Progestin and adipoQ receptor family member 4 (Paqr4) in Mus musculus

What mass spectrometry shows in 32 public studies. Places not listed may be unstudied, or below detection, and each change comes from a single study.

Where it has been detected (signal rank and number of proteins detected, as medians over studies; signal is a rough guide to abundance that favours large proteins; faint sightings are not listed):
* retina | no. 2400 of 5300 (6 studies, 1100 to 4000)
* colon epithelial cells | no. 2000 of 3900 (2 studies, 1700 to 2400)
* intestinal epithelial cells | no. 2900 of 7300 (1 study)
* cardiomyocytes | no. 2500 of 5500 (1 study)
* dorsal root ganglion | no. 3500 of 8800 (2 studies, 3500 to 3600)
* subcutaneous adipose tissue | no. 3800 of 8700 (1 study)
* gonadal white adipocytes | no. 4000 of 7600 (1 study)
* spinal cord stem cell cultures | no. 4000 of 7700 (1 study)
* hippocampus | no. 3900 of 7300 (2 studies, 3800 to 4100)
* liver-recruited macrophages | no. 3200 of 4600 (1 study)
* thoracic aorta | no. 4200 of 7900 (1 study)
* visceral adipose tissue | no. 4700 of 8700 (1 study)
* proximal colon | no. 3900 of 5900 (1 study)
* jejunum | no. 4600 of 7600 (2 studies, 2900 to 6200)
* cerebellum | no. 4700 of 6900 (1 study)
* stomach | no. 5100 of 7700 (1 study)
* thalamus | no. 5500 of 8800 (1 study)
* cerebral cortex | no. 5300 of 7800 (2 studies, 4800 to 5800)
* intestine | no. 5500 of 8000 (1 study)
* primary neurons | no. 6000 of 9200 (1 study)
* colon | no. 6300 of 9400 (2 studies, 5700 to 6800)

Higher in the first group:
* back skin of adult mice | anti-IL-17RA antibody vs vehicle gel, both with imiquimod | 1.9x (n=6)

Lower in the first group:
* sciatic nerve of C57BL/6J mice | 14-week-old vs 4-week-old females | quantified only in female 4 wk (n=3)

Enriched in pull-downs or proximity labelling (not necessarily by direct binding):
* biotinylated proteins captured from hippocampal CA1 pyramidal neurons of mice | PSD95 intrabody-TurboID vs control TurboID | 2.4x (n=4)